== MMP1159 (Ferritin) in Methanococcus maripaludis ==

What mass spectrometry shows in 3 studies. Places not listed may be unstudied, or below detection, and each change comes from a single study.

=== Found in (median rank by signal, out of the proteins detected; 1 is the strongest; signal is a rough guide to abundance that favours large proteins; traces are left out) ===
• cultured cells: no. 240 of 730 (3 studies, 180 to 540)
• cultured cells (Methanococcus maripaludis with Desulfovibrio vulgaris): no. 1200 of 3000 (1 study)

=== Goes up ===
• HR2 coculture sample 300 vs ancestral coculture, in syntrophic coculture of Methanococcus maripaludis and Desulfovibrio vulgaris: 1.8× (n=5)
• HR2 coculture sample 1000 vs ancestral coculture, in syntrophic coculture of Methanococcus maripaludis and Desulfovibrio vulgaris: 1.8× (n=5)